Homo sapiens DNAH10, Dynein axonemal heavy chain 10

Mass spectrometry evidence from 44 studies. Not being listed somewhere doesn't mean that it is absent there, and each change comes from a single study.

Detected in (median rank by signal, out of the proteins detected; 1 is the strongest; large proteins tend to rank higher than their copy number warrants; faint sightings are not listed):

• thyroid; rank 140 of 1900 (1 study)
• small airway; rank 300 of 2600 (1 study)
• sperm; rank 700 of 3300 (8 studies, middle half 620 to 980)
• hCMEC/D3 cells; rank 760 of 3200 (1 study)
• honeycomb cyst airway; rank 840 of 3500 (1 study)
• primary hepatocytes; rank 780 of 1700 (1 study)
• alveoli; rank 730 of 1400 (1 study)
• MD55A3 cells; rank 1700 of 7700 (1 study)
• epithelium overlying fibroblastic foci; rank 1100 of 2500 (1 study)
• nasal epithelium ALI culture; rank 1500 of 4300 (1 study)
• nasal epithelium ALI culture (Homo sapiens with Severe acute respiratory syndrome coronavirus 2); rank 1600 of 4300 (1 study)
• BeWo b30 cells; rank 1400 of 3400 (1 study)
• IMR-32 cells; rank 1400 of 3200 (1 study)
• heart left ventricle; rank 1700 of 4000 (2 studies, 700 to 2600)
• CHME3 cells; rank 1900 of 3800 (1 study)
• low-density neutrophils; rank 1900 of 3200 (1 study)
• KM12 cells; rank 2200 of 4300 (1 study)
• prostate; rank 1800 of 2500 (1 study)
• A673 cells; rank 3000 of 6300 (1 study)
• lymphoma cell lines; rank 3600 of 9100 (1 study)
• bronchoalveolar lavage fluid; rank 2700 of 4600 (1 study)
• HaCaT cells; rank 2700 of 3900 (1 study)
• iPSC-derived macrophages; rank 4200 of 9100 (1 study)
• MCF7 and T47D cells; rank 4100 of 7400 (1 study)
• HCT116 cells; rank 4300 of 6700 (1 study)
• SW620 cells; rank 4600 of 7200 (1 study)
• PSN1 cells; rank 5200 of 8900 (1 study)
• trophectoderm-like cells; rank 5300 of 8600 (1 study)
• U2OS cells; rank 5400 of 8700 (1 study)

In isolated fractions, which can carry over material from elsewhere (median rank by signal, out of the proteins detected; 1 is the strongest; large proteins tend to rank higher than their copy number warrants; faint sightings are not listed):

• T47D cells, mitochondria; rank 140 of 2100 (1 study)
• MDA-MB-231 cells, mitochondria; rank 140 of 2100 (1 study)
• MCF-12F cells, mitochondria; rank 210 of 2100 (1 study)
• MRC-5 cells, membranes; rank 200 of 870 (1 study)
• SH-SY5Y cells, cell surface; rank 380 of 2300 (1 study)

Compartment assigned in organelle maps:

• nucleus (UniProt gives cytoplasm and cytoskeleton); NCI-H1975 cells
• centrosome; HEK293 cells

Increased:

• human HEK293T cells | HBO1 overexpression vs empty vector | quantified only in HBO1 overexpression (n=3)
• human MDA-MB-231 breast cancer cells | palbociclib (7 days) vs DMSO, in serum-containing medium | 1.8× (n=2)
• human MDA-MB-231 breast cancer cells | palbociclib (7 days) vs DMSO, serum-free medium for the last 24 h | 1.5× (n=3)
• human induced pluripotent stem cell-derived retinal pigment epithelium monolayers | 48 h after enzymatic dissociation vs undissociated monolayer | 1.5× (n=3)

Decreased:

• laser-microdissected epithelial cells from human fallopian tube lesions and high-grade serous carcinoma | STIL vs FOXJ1-negative epithelium | 2.4× (n=8)
• human induced pluripotent stem cells 201B7 vs human dermal fibroblasts HDF1388 in culture | iPSC 201B7 vs parental dermal fibroblasts | quantified only in Fibroblasts (n=3)

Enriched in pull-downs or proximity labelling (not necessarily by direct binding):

• anti-HA pull-downs of lysate from human BT549 breast cancer cells | HA-Ub-PA probe pull-down vs no-probe control | quantified only in HA-Ub-PA probe (n=2)

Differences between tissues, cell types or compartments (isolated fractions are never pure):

• laser-microdissected epithelial cells from human fallopian tube lesions and high-grade serous carcinoma | FOXJ1-positive vs FOXJ1-negative epithelium | 2.3× higher (n=25)